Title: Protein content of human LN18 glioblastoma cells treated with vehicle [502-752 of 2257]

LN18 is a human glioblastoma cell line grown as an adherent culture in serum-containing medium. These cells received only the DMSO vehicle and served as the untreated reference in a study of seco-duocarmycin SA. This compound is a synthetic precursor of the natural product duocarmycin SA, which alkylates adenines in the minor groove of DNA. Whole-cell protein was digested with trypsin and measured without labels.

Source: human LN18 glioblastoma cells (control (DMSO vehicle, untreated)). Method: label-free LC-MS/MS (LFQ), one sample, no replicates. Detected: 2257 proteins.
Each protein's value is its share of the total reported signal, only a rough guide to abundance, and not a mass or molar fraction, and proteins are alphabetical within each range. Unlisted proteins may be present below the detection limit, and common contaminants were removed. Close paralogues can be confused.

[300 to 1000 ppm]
AP1B1 (AP-1 complex subunit beta-1); ATIC (Bifunctional purine biosynthesis protein ATIC); ATP2A2 (Sarcoplasmic/endoplasmic reticulum calcium ATPase 2); BSG (Basigin); CBR1 (Carbonyl reductase [NADPH] 1); CBR3 (Carbonyl reductase [NADPH] 3); CD47 (Leukocyte surface antigen CD47); CHMP4B (Charged multivesicular body protein 4b); COPE (Coatomer subunit epsilon); COPS6 (COP9 signalosome complex subunit 6); EIF4G1 (Eukaryotic translation initiation factor 4 gamma 1); ELOC (Elongin-C); FXR1 (RNA-binding protein FXR1); GART (Trifunctional purine biosynthetic protein adenosine-3); HNRNPUL2 (Heterogeneous nuclear ribonucleoprotein U-like protein 2); LMNB2 (Lamin-B2); LUC7L3 (Luc7-like protein 3); NARS1 (Asparagine--tRNA ligase, cytoplasmic); OLA1 (Obg-like ATPase 1); PALLD (Palladin).
PEBP1 (Phosphatidylethanolamine-binding protein 1); PGAM5 (Serine/threonine-protein phosphatase PGAM5, mitochondrial); PRPF8 (Pre-mRNA-processing-splicing factor 8); PSMA5 (Proteasome subunit alpha type-5); PSMB1 (Proteasome subunit beta type-1); PSMD4 (26S proteasome non-ATPase regulatory subunit 4); RNPS1 (RNA-binding protein with serine-rich domain 1); SAE1 (SUMO-activating enzyme subunit 1); SND1 (Staphylococcal nuclease domain-containing protein 1); SRSF9 (Serine/arginine-rich splicing factor 9); SSBP1 (Single-stranded DNA-binding protein, mitochondrial); TMX1 (Thioredoxin-related transmembrane protein 1); UTRN (Utrophin); XPO1 (Exportin-1); YKT6 (Synaptobrevin homolog YKT6).

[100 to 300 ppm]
ABCF1 (ATP-binding cassette sub-family F member 1); ACIN1 (Apoptotic chromatin condensation inducer in the nucleus); ACP1 (Low molecular weight phosphotyrosine protein phosphatase); ACSL4 (Long-chain-fatty-acid--CoA ligase 4); AK2 (Adenylate kinase 2, mitochondrial); AKR1A1 (Aldo-keto reductase family 1 member A1); ALYREF (THO complex subunit 4); ANXA11 (Annexin A11); ANXA7 (Annexin A7); APEH (Acylamino-acid-releasing enzyme); APMAP (Adipocyte plasma membrane-associated protein); APRT (Adenine phosphoribosyltransferase); ARAP1 (Arf-GAP with Rho-GAP domain, ANK repeat and PH domain-containing protein 1); ARHGAP1 (Rho GTPase-activating protein 1); ATE1 (Arginyl-tRNA--protein transferase 1); ATP1A1 (Sodium/potassium-transporting ATPase subunit alpha-1); ATP5F1D (ATP synthase F(1) complex subunit delta, mitochondrial); ATP5MG (ATP synthase F(0) complex subunit g, mitochondrial); ATP5PO (ATP synthase peripheral stalk subunit OSCP, mitochondrial); BASP1 (Brain acid soluble protein 1); BUB3 (Mitotic checkpoint protein BUB3); CAD (Multifunctional protein CAD); CAPN2 (Calpain-2 catalytic subunit); CAPRIN1 (Caprin-1); CAPZA1 (F-actin-capping protein subunit alpha-1); CARHSP1 (Calcium-regulated heat-stable protein 1).
CARS1 (Cysteine--tRNA ligase, cytoplasmic); CCAR2 (Cell cycle and apoptosis regulator protein 2); CDK1 (Cyclin-dependent kinase 1); CDV3 (Protein CDV3 homolog); CKB (Creatine kinase B-type); CNN2 (Calponin-2); COPB1 (Coatomer subunit beta); COPZ1 (Coatomer subunit zeta-1); CORO1B (Coronin-1B); COTL1 (Coactosin-like protein); COX5A (Cytochrome c oxidase subunit 5A, mitochondrial); COX6C (Cytochrome c oxidase subunit 6C); CPNE1 (Copine-1); CPSF6 (Cleavage and polyadenylation specificity factor subunit 6); CS (Citrate synthase, mitochondrial); CSDE1 (Cold shock domain-containing protein E1); CSRP1 (Cysteine and glycine-rich protein 1); CTPS1 (CTP synthase 1); CTTN (Src substrate cortactin); DAD1 (Dolichyl-diphosphooligosaccharide--protein glycosyltransferase subunit DAD1); DBN1 (Drebrin); DCTN1 (Dynactin subunit 1); DDOST (Dolichyl-diphosphooligosaccharide--protein glycosyltransferase 48 kDa subunit); DDT/DDTL (D-dopachrome decarboxylase); DDX1 (ATP-dependent RNA helicase DDX1); DDX19A (ATP-dependent RNA helicase DDX19A).
DENR (Density-regulated protein); DLST (Dihydrolipoyllysine-residue succinyltransferase component of 2-oxoglutarate dehydrogenase complex, mitochondrial); DPYSL3 (Dihydropyrimidinase-related protein 3); DTYMK (Thymidylate kinase); DYNC1H1 (Cytoplasmic dynein 1 heavy chain 1); DYNC1I2 (Cytoplasmic dynein 1 intermediate chain 2); DYNLRB1/DYNLRB2 (Dynein light chain roadblock-type 1); EDF1 (Endothelial differentiation-related factor 1); EEF1A2 (Elongation factor 1-alpha 2); EFTUD2 (116 kDa U5 small nuclear ribonucleoprotein component); EIF1 (Eukaryotic translation initiation factor 1); EIF2S2 (Eukaryotic translation initiation factor 2 subunit 2); EIF3D (Eukaryotic translation initiation factor 3 subunit D); EIF3G (Eukaryotic translation initiation factor 3 subunit G); EIF3H (Eukaryotic translation initiation factor 3 subunit H); EIF3J (Eukaryotic translation initiation factor 3 subunit J); EIF5 (Eukaryotic translation initiation factor 5); EPRS1 (Bifunctional glutamate/proline--tRNA ligase); ERLIN2 (Erlin-2); FARSA (Phenylalanine--tRNA ligase alpha subunit); FIS1 (Mitochondrial fission 1 protein); FKBP3 (Peptidyl-prolyl cis-trans isomerase FKBP3); GCSH (Glycine cleavage system H protein, mitochondrial); GDI2 (Rab GDP dissociation inhibitor beta); GFPT1 (Glutamine--fructose-6-phosphate aminotransferase [isomerizing] 1); GGCT (Gamma-glutamylcyclotransferase).
GMPS (GMP synthase [glutamine-hydrolyzing]); GOT1 (Aspartate aminotransferase, cytoplasmic); GRB2 (Growth factor receptor-bound protein 2); GRPEL1 (GrpE protein homolog 1, mitochondrial); H1-10 (Histone H1.10); HDAC1 (Histone deacetylase 1); HDGF (Hepatoma-derived growth factor); HDLBP (Vigilin); HK2 (Hexokinase-2); HLA-A (HLA class I histocompatibility antigen, A alpha chain); HMGB3 (High mobility group protein B3); HNRNPA0 (Heterogeneous nuclear ribonucleoprotein A0); HNRNPH3 (Heterogeneous nuclear ribonucleoprotein H3); HSPH1 (Heat shock protein 105 kDa); HYOU1 (Hypoxia up-regulated protein 1); IPO9 (Importin-9); LAP3 (Cytosol aminopeptidase); LMAN2 (Vesicular integral-membrane protein VIP36); LRRC59 (Leucine-rich repeat-containing protein 59); MAD2L1 (Mitotic spindle assembly checkpoint protein MAD2A); MAP1LC3B2/MAP1LC3B/MAP1LC3A (Microtubule-associated protein 1 light chain 3 beta 2); MAP2K1 (Dual specificity mitogen-activated protein kinase kinase 1); MARS1 (Methionine--tRNA ligase, cytoplasmic); MCM2 (DNA replication licensing factor MCM2); MCM4 (DNA replication licensing factor MCM4); MCM5 (DNA replication licensing factor MCM5).
MCM6 (DNA replication licensing factor MCM6); MME (Neprilysin); MOB1A/MOB1B (MOB kinase activator 1A); MT-CO2 (Cytochrome c oxidase subunit 2); MTX2 (Metaxin-2); MYDGF (Myeloid-derived growth factor); MYH10 (Myosin-10); MYOF (Myoferlin); NOP56 (Nucleolar protein 56); NOP58 (Nucleolar protein 58); NSFL1C (NSFL1 cofactor p47); NUDT21 (Cleavage and polyadenylation specificity factor subunit 5); NUP93 (Nuclear pore complex protein Nup93); NXF1 (Nuclear RNA export factor 1); OTUB1 (Ubiquitin thioesterase OTUB1); PABPC4 (Polyadenylate-binding protein 4); PARP1 (Poly [ADP-ribose] polymerase 1); PDHB (Pyruvate dehydrogenase E1 component subunit beta, mitochondrial); PDLIM1 (PDZ and LIM domain protein 1); PFDN2 (Prefoldin subunit 2); PGM1 (Phosphoglucomutase-1); PGM2 (Phosphopentomutase); PGRMC2 (Membrane-associated progesterone receptor component 2); PITPNB (Phosphatidylinositol transfer protein beta isoform); PITRM1 (Presequence protease, mitochondrial); PMM2 (Phosphomannomutase 2).
PPA1 (Inorganic pyrophosphatase); PPM1G (Protein phosphatase 1G); PSIP1 (PC4 and SFRS1-interacting protein); PSMB2 (Proteasome subunit beta type-2); PSMB5 (Proteasome subunit beta type-5); PSMB7 (Proteasome subunit beta type-7); PSMC1 (26S proteasome regulatory subunit 4); PSMC5 (26S proteasome regulatory subunit 8); PSMC6 (26S proteasome regulatory subunit 10B); PSMD13 (26S proteasome non-ATPase regulatory subunit 13); PSMD14 (26S proteasome non-ATPase regulatory subunit 14); PSME3 (Proteasome activator complex subunit 3); PTPN11 (Tyrosine-protein phosphatase non-receptor type 11); PUF60 (Poly(U)-binding-splicing factor PUF60); PYGB (Glycogen phosphorylase, brain form); RAB7A (Ras-related protein Rab-7a); RALA (Ras-related protein Ral-A); RANGAP1 (Ran GTPase-activating protein 1); RAP1B/RAP1A/RAP1BL (Ras-related protein Rap-1b); RBM25 (RNA-binding protein 25); RCC1 (Regulator of chromosome condensation); RER1 (Protein RER1); RHEB (GTP-binding protein Rheb); RNH1 (Ribonuclease inhibitor); RPA2 (Replication protein A 32 kDa subunit); RPN2 (Dolichyl-diphosphooligosaccharide--protein glycosyltransferase subunit 2).
RPS21 (Small ribosomal subunit protein eS21); RRAS2 (Ras-related protein R-Ras2); RRBP1 (Ribosome-binding protein 1); RSL1D1 (Ribosomal L1 domain-containing protein 1); RTCB (RNA-splicing ligase RtcB homolog); S100A11 (Protein S100-A11); S100A13 (Protein S100-A13); SARNP (SAP domain-containing ribonucleoprotein); SEC61B (Protein transport protein Sec61 subunit beta); SEPTIN11 (Septin-11); SEPTIN7 (Septin-7); SEPTIN9 (Septin-9); SF3A1 (Splicing factor 3A subunit 1); SF3B1 (Splicing factor 3B subunit 1); SF3B3 (Splicing factor 3B subunit 3); SFXN1 (Sideroflexin-1); SFXN3 (Sideroflexin-3); SGTA (Small glutamine-rich tetratricopeptide repeat-containing protein alpha); SKP1 (S-phase kinase-associated protein 1); SLC16A3 (Monocarboxylate transporter 4); SLIRP (SRA stem-loop-interacting RNA-binding protein, mitochondrial); SMARCC2 (SWI/SNF complex subunit SMARCC2); SNRNP200 (U5 small nuclear ribonucleoprotein 200 kDa helicase); SNRPA (U1 small nuclear ribonucleoprotein A); SNRPB/SNRPN (Small nuclear ribonucleoprotein-associated proteins B and B'); SNRPD2 (Small nuclear ribonucleoprotein Sm D2).
SNX3 (Sorting nexin-3); SOD1 (Superoxide dismutase [Cu-Zn]); SRI (Sorcin); SSRP1 (FACT complex subunit SSRP1); STT3A (Dolichyl-diphosphooligosaccharide--protein glycosyltransferase subunit STT3A); TARDBP (TAR DNA-binding protein 43); TBCB (Tubulin-folding cofactor B); TFRC (Transferrin receptor protein 1); THOP1 (Thimet oligopeptidase); THY1 (Thy-1 membrane glycoprotein); TMED10 (Transmembrane emp24 domain-containing protein 10); TMPO (Lamina-associated polypeptide 2, isoform alpha); TNPO1 (Transportin-1); TRMT112 (Multifunctional methyltransferase subunit TRM112-like protein); TUBB3 (Tubulin beta-3 chain); TXNDC12 (Thioredoxin domain-containing protein 12); TXNDC17 (Thioredoxin domain-containing protein 17); TXNL1 (Thioredoxin-like protein 1); U2AF1/U2AF1L4 (Splicing factor U2AF 35 kDa subunit); U2AF2 (Splicing factor U2AF 65 kDa subunit); UBE2K (Ubiquitin-conjugating enzyme E2 K); UBE2L3/UBE2L5 (Ubiquitin-conjugating enzyme E2 L3); UBE2M (NEDD8-conjugating enzyme Ubc12); UBL4A (Ubiquitin-like protein 4A); UQCRC1 (Cytochrome b-c1 complex subunit 1, mitochondrial); USP14 (Ubiquitin carboxyl-terminal hydrolase 14).
USP5 (Ubiquitin carboxyl-terminal hydrolase 5); USP7 (Ubiquitin carboxyl-terminal hydrolase 7); VAMP3/VAMP2 (Vesicle-associated membrane protein 3); VCL (Vinculin); VPS35 (Vacuolar protein sorting-associated protein 35); WARS1 (Tryptophan--tRNA ligase, cytoplasmic); ZNF207 (BUB3-interacting and GLEBS motif-containing protein ZNF207); ZYX (Zyxin).